Title: Pseudomonas putida Glycine betaine-binding protein, putative (PP_1741)

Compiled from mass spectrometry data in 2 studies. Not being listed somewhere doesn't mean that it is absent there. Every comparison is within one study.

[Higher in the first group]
Pseudomonas putida KT2440 wild-type cells carrying plasmid pTE518; 0.5 g/L isoprenol vs glucose: 2.2x (n=2)
Pseudomonas putida KT2440 wild-type cells carrying plasmid pTE518; 1 g/L isoprenol vs glucose: 2.8x (n=2)
Pseudomonas putida KT2440 wild-type cells carrying plasmid pTE518; 2 g/L isoprenol vs glucose: 5.4x (n=2)

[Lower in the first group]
Pseudomonas putida KT2440 isoprenol-producing CRISPRi strains; CRISPRi of PP_0813, PP_0814 vs control strain: 3.8x (n=3)